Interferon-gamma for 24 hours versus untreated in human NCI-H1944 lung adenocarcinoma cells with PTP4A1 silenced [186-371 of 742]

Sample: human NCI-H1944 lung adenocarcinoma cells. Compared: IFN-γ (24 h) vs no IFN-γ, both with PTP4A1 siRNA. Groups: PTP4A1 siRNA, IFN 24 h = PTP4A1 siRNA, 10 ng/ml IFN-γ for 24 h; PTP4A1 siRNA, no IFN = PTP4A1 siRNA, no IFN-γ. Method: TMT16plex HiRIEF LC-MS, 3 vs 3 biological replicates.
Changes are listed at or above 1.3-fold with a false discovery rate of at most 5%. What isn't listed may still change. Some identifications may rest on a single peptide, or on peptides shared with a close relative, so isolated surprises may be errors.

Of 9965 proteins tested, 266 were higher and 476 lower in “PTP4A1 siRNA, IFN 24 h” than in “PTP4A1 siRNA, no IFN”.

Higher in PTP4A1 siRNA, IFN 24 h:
- CSF1 – Macrophage colony-stimulating factor 1	1.8x, 3/3 agree
- MARCOL – MARCO-like protein	1.8x, 3/3 agree
- UBA7 – Ubiquitin-like modifier-activating enzyme 7	1.8x, 3/3 agree
- CA13 – Carbonic anhydrase 13	1.8x, 3/3 agree
- CASP1 – Caspase-1	1.8x, 3/3 agree
- DDIT3 – DNA damage inducible transcript 3	1.8x, 3/3 agree
- EPHA5 – Ephrin type-A receptor 5	1.8x, 3/3 agree
- IFI44 – Interferon-induced protein 44	1.8x, 3/3 agree
- LAMP3 – Lysosome-associated membrane glycoprotein 3	1.8x, 3/3 agree
- RIGI – Antiviral innate immune response receptor RIG-I	1.8x, 3/3 agree
- CYLD – Ubiquitin carboxyl-terminal hydrolase CYLD	1.8x, 3/3 agree
- THEMIS2 – Protein THEMIS2	1.8x, 3/3 agree
- TRANK1 – TPR and ankyrin repeat-containing protein 1	1.7x, 3/3 agree
- BATF3 – Basic leucine zipper transcriptional factor ATF-like 3	1.7x, 3/3 agree
- HELB – DNA helicase B	1.7x, 3/3 agree
- PHF11 – PHD finger protein 11	1.7x, 3/3 agree
- RNF19B – E3 ubiquitin-protein ligase RNF19B	1.7x, 3/3 agree
- OPTN – Optineurin	1.7x, 3/3 agree
- USP18 – Ubl carboxyl-terminal hydrolase 18	1.7x, 3/3 agree
- MSX2 – Homeobox protein MSX-2	1.7x, 3/3 agree
- ALPK1 – Alpha-protein kinase 1	1.7x, 3/3 agree
- CASP7 – Caspase-7	1.7x, 3/3 agree
- GABARAPL1 – Gamma-aminobutyric acid receptor-associated protein-like 1	1.7x, 3/3 agree
- TRIM40 – E3 ubiquitin ligase TRIM40	1.7x, 3/3 agree
- NUB1 – NEDD8 ultimate buster 1	1.7x, 3/3 agree
- CD47 – Leukocyte surface antigen CD47	1.7x, 3/3 agree
- XRN1 – 5'-3' exoribonuclease 1	1.6x, 3/3 agree
- PSTPIP2 – Proline-serine-threonine phosphatase-interacting protein 2	1.6x, 3/3 agree
- RAB20 – Ras-related protein Rab-20	1.6x, 3/3 agree
- PARP10 – Protein mono-ADP-ribosyltransferase PARP10	1.6x, 3/3 agree
- KLHDC7B – Kelch domain-containing protein 7B	1.6x, 3/3 agree
- OGFR – Opioid growth factor receptor	1.6x, 3/3 agree
- NT5C3A – Cytosolic 5'-nucleotidase 3A	1.6x, 3/3 agree
- TRIM21 – E3 ubiquitin-protein ligase TRIM21	1.6x, 3/3 agree
- ACSM5 – Acyl-coenzyme A synthetase ACSM5, mitochondrial	1.6x, 3/3 agree
- C1R – Complement C1r subcomponent	1.6x, 3/3 agree
- ERAP2 – Endoplasmic reticulum aminopeptidase 2	1.6x, 3/3 agree
- ATP5MG – ATP synthase F(0) complex subunit g, mitochondrial	1.6x, 3/3 agree
- SDS – L-serine dehydratase/L-threonine deaminase	1.6x, 3/3 agree
- JAG1 – Protein jagged-1	1.6x, 3/3 agree
- ROBO2 – Roundabout homolog 2	1.6x, 3/3 agree
- HLA-C – HLA class I histocompatibility antigen, C alpha chain	1.6x, 3/3 agree
- PSMB8 – Proteasome subunit beta type-8	1.6x, 3/3 agree
- CASP4 – Caspase-4	1.6x, 3/3 agree
- B2M – Beta-2-microglobulin	1.6x, 3/3 agree
- BBC3 – BCL2 binding component 3	1.6x, 3/3 agree
- APOBEC3F – DNA dC->dU-editing enzyme APOBEC-3F	1.6x, 3/3 agree
- DUSP1 – Dual specificity protein phosphatase 1	1.6x, 3/3 agree
- MIDEAS – Mitotic deacetylase-associated SANT domain protein	1.6x, 3/3 agree
- RSAD2 – S-adenosylmethionine-dependent nucleotide dehydratase RSAD2	1.6x, 3/3 agree
- DENND5A – DENN domain-containing protein 5A	1.6x, 3/3 agree
- SPTA1 – Spectrin alpha chain, erythrocytic 1	1.6x, 3/3 agree
- BCO1 – Beta,beta-carotene 15,15'-dioxygenase	1.6x, 3/3 agree
- CIR1 – Corepressor interacting with RBPJ 1	1.6x, 3/3 agree
- ACSL5 – Long-chain-fatty-acid--CoA ligase 5	1.6x, 3/3 agree
- SEC16B – Protein transport protein Sec16B	1.6x, 3/3 agree
- SLFN5 – Schlafen family member 5	1.6x, 3/3 agree
- ZEB1 – Zinc finger E-box-binding homeobox 1	1.5x, 3/3 agree
- DDX60L – Probable ATP-dependent RNA helicase DDX60-like	1.5x, 3/3 agree
- BTN3A2 – Butyrophilin subfamily 3 member A2	1.5x, 3/3 agree
- IFI35 – Interferon-induced 35 kDa protein	1.5x, 3/3 agree
- BANK1 – B-cell scaffold protein with ankyrin repeats	1.5x, 3/3 agree
- VPS9D1 – VPS9 domain-containing protein 1	1.5x, 3/3 agree
- RBCK1 – RanBP-type and C3HC4-type zinc finger-containing protein 1	1.5x, 3/3 agree
- ARAP2 – Arf-GAP with Rho-GAP domain, ANK repeat and PH domain-containing protein 2	1.5x, 3/3 agree
- KLF4 – Krueppel-like factor 4	1.5x, 3/3 agree
- HLA-B – HLA class I histocompatibility antigen, B alpha chain	1.5x, 3/3 agree
- ISG15 – Ubiquitin-like protein ISG15	1.5x, 3/3 agree
- PLSCR4 – Phospholipid scramblase 4	1.5x, 3/3 agree
- HLA-A – HLA class I histocompatibility antigen, A alpha chain	1.5x, 3/3 agree
- MXD1 – Max dimerization protein 1	1.5x, 3/3 agree
- PSME2 – Proteasome activator complex subunit 2	1.5x, 3/3 agree
- TNFAIP3 – Tumor necrosis factor alpha-induced protein 3	1.5x, 3/3 agree
- CARD16 – Caspase recruitment domain-containing protein 16	1.5x, 3/3 agree
- BTN3A1 – Butyrophilin subfamily 3 member A1	1.5x, 3/3 agree
- PSME1 – Proteasome activator complex subunit 1	1.5x, 3/3 agree
- PARP14 – Protein mono-ADP-ribosyltransferase PARP14	1.5x, 3/3 agree
- STAP2 – Signal-transducing adaptor protein 2	1.5x, 3/3 agree
- IQCA1L – IQ and AAA domain-containing protein 1-like	1.5x, 3/3 agree
- STX11 – Syntaxin-11	1.5x, 3/3 agree
- SP140L – Nuclear body protein SP140-like protein	1.5x, 3/3 agree
- ACY3 – N-acyl-aromatic-L-amino acid amidohydrolase (carboxylate-forming)	1.5x, 3/3 agree
- MEFV – Pyrin	1.5x, 3/3 agree
- PANX1 – Pannexin-1	1.5x, 3/3 agree
- DDX60 – Probable ATP-dependent RNA helicase DDX60	1.5x, 3/3 agree
- DTX3L – E3 ubiquitin-protein ligase DTX3L	1.5x, 3/3 agree
- OAS3 – 2'-5'-oligoadenylate synthase 3	1.5x, 3/3 agree
- DHX58 – ATP-dependent RNA helicase DHX58	1.5x, 3/3 agree
- JUNB – Transcription factor JunB	1.5x, 3/3 agree
- HELZ2 – 3'-5' exoribonuclease HELZ2	1.5x, 3/3 agree
- ETV6 – Transcription factor ETV6	1.5x, 3/3 agree
- ANGPTL1 – Angiopoietin-related protein 1	1.4x, 3/3 agree

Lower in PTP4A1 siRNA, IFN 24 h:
- CTNNAL1 – Alpha-catulin	1.7x, 3/3 agree
- AOX1 – Aldehyde oxidase	1.7x, 3/3 agree
- LCN2 – Neutrophil gelatinase-associated lipocalin	1.7x, 3/3 agree
- KHNYN – Protein KHNYN	1.6x, 3/3 agree
- IL6R – Interleukin-6 receptor subunit alpha	1.6x, 3/3 agree
- SPDEF – SAM pointed domain-containing Ets transcription factor	1.6x, 3/3 agree
- PJA2 – E3 ubiquitin-protein ligase Praja-2	1.6x, 3/3 agree
- TOB2 – Protein Tob2	1.6x, 3/3 agree
- TNS4 – Tensin-4	1.6x, 3/3 agree
- SPINT1 – Kunitz-type protease inhibitor 1	1.6x, 3/3 agree
- BBLN – Bublin coiled-coil protein	1.6x, 3/3 agree
- MIS18A – Protein Mis18-alpha	1.6x, 3/3 agree
- MANSC1 – MANSC domain-containing protein 1	1.6x, 3/3 agree
- CDCA3 – Cell division cycle-associated protein 3	1.6x, 3/3 agree
- AURKA – Aurora kinase A	1.6x, 3/3 agree
- GNB5 – Guanine nucleotide-binding protein subunit beta-5	1.6x, 3/3 agree
- CLSTN1 – Calsyntenin-1	1.6x, 3/3 agree
- CENPE – Centromere-associated protein E	1.6x, 3/3 agree
- C14orf119 – Uncharacterized protein C14orf119	1.6x, 3/3 agree
- LAD1 – Ladinin-1	1.6x, 3/3 agree
- ASF1B – Histone chaperone ASF1B	1.6x, 3/3 agree
- SKP2 – S-phase kinase-associated protein 2	1.6x, 3/3 agree
- TYMS – Thymidylate synthase	1.6x, 3/3 agree
- FGFRL1 – Fibroblast growth factor receptor-like 1	1.6x, 3/3 agree
- SIDT2 – SID1 transmembrane family member 2	1.6x, 3/3 agree
- ANTXR1 – Anthrax toxin receptor 1	1.6x, 3/3 agree
- GEM – GTP-binding protein GEM	1.6x, 3/3 agree
- C4orf46 – Renal cancer differentiation gene 1 protein	1.6x, 3/3 agree
- ARL4C – ADP-ribosylation factor-like protein 4C	1.6x, 3/3 agree
- NUSAP1 – Nucleolar and spindle-associated protein 1	1.6x, 3/3 agree
- AMD1 – S-adenosylmethionine decarboxylase proenzyme	1.6x, 3/3 agree
- CHEK1 – Serine/threonine-protein kinase Chk1	1.6x, 3/3 agree
- PAIP2B – Polyadenylate-binding protein-interacting protein 2B	1.6x, 3/3 agree
- DMKN – Dermokine	1.6x, 3/3 agree
- ARHGEF39 – Rho guanine nucleotide exchange factor 39	1.6x, 3/3 agree
- VAV3 – Guanine nucleotide exchange factor VAV3	1.6x, 3/3 agree
- BMP1 – Bone morphogenetic protein 1	1.6x, 3/3 agree
- SLC26A8 – Testis anion transporter 1	1.6x, 3/3 agree
- MAGEA12 – Melanoma-associated antigen 12	1.6x, 3/3 agree
- DEPDC1B – DEP domain-containing protein 1B	1.6x, 3/3 agree
- NDN – Necdin	1.6x, 3/3 agree
- UBE2E3 – Ubiquitin-conjugating enzyme E2 E3	1.6x, 3/3 agree
- PDP2 – [Pyruvate dehydrogenase [acetyl-transferring]]-phosphatase 2, mitochondrial	1.6x, 3/3 agree
- RHOV – Rho-related GTP-binding protein RhoV	1.6x, 3/3 agree
- INSIG2 – Insulin-induced gene 2 protein	1.6x, 3/3 agree
- ID1 – DNA-binding protein inhibitor ID-1	1.6x, 3/3 agree
- AKIRIN2 – Akirin-2	1.6x, 3/3 agree
- DUSP14 – Dual specificity protein phosphatase 14	1.6x, 3/3 agree
- RAB26 – Ras-related protein Rab-26	1.6x, 3/3 agree
- CST3 – Cystatin-C	1.6x, 3/3 agree
- ZNF706 – Zinc finger protein 706	1.6x, 3/3 agree
- FBLN1 – Fibulin-1	1.6x, 3/3 agree
- TOP2A – DNA topoisomerase 2-alpha	1.6x, 3/3 agree
- DEPDC7 – DEP domain-containing protein 7	1.6x, 3/3 agree
- OSGIN2 – Oxidative stress-induced growth inhibitor 2	1.6x, 3/3 agree
- DOK4 – Docking protein 4	1.6x, 3/3 agree
- TC2N – Tandem C2 domains nuclear protein	1.6x, 3/3 agree
- KLB – Beta-klotho	1.5x, 3/3 agree
- TNFRSF12A – Tumor necrosis factor receptor superfamily member 12A	1.5x, 3/3 agree
- HMGCR – 3-hydroxy-3-methylglutaryl-coenzyme A reductase	1.5x, 3/3 agree
- ORM2 – Alpha-1-acid glycoprotein 2	1.5x, 3/3 agree
- ANLN – Anillin	1.5x, 3/3 agree
- MOB3C – MOB kinase activator 3C	1.5x, 3/3 agree
- CENPF – Centromere protein F	1.5x, 3/3 agree
- TM4SF20 – Transmembrane 4 L6 family member 20	1.5x, 3/3 agree
- CRYAB – Alpha-crystallin B chain	1.5x, 3/3 agree
- RNF187 – E3 ubiquitin-protein ligase RNF187	1.5x, 3/3 agree
- MICA – MHC class I polypeptide-related sequence A	1.5x, 3/3 agree
- NECAB3 – N-terminal EF-hand calcium-binding protein 3	1.5x, 3/3 agree
- DCAF4 – DDB1- and CUL4-associated factor 4	1.5x, 3/3 agree
- TNS2 – Tensin-2	1.5x, 3/3 agree
- MLPH – Melanophilin	1.5x, 3/3 agree
- FBXO5 – F-box only protein 5	1.5x, 3/3 agree
- ECD – Protein ecdysoneless homolog	1.5x, 3/3 agree
- MID1IP1 – Mid1-interacting protein 1	1.5x, 3/3 agree
- PRELID1 – PRELI domain-containing protein 1, mitochondrial	1.5x, 3/3 agree
- MEGF6 – Multiple epidermal growth factor-like domains protein 6	1.5x, 3/3 agree
- APBB2 – Amyloid beta precursor protein binding family B member 2	1.5x, 3/3 agree
- ARHGAP11A – Rho GTPase-activating protein 11A	1.5x, 3/3 agree
- DCDC2 – Doublecortin domain-containing protein 2	1.5x, 3/3 agree
- MAGEA3 – Melanoma-associated antigen 3	1.5x, 3/3 agree
- CDCA8 – Borealin	1.5x, 3/3 agree
- ODF2L – Protein BCAP	1.5x, 3/3 agree
- BBS4 – BBSome complex member BBS4	1.5x, 3/3 agree
- TIMP3 – Metalloproteinase inhibitor 3	1.5x, 3/3 agree
- HSPG2 – Basement membrane-specific heparan sulfate proteoglycan core protein	1.5x, 3/3 agree
- SDC1 – Syndecan-1	1.5x, 3/3 agree
- PRELID3B – PRELI domain containing protein 3B	1.5x, 3/3 agree
- LETM2 – LETM1 domain-containing protein LETM2, mitochondrial	1.5x, 3/3 agree
- IGFBP3 – Insulin-like growth factor-binding protein 3	1.5x, 3/3 agree
- NPY1R – Neuropeptide Y receptor type 1	1.5x, 3/3 agree
- MMACHC – Cyanocobalamin reductase / alkylcobalamin dealkylase	1.5x, 3/3 agree
- HYAL1 – Hyaluronidase-1	1.5x, 3/3 agree
- CCNB1 – G2/mitotic-specific cyclin-B1	1.5x, 3/3 agree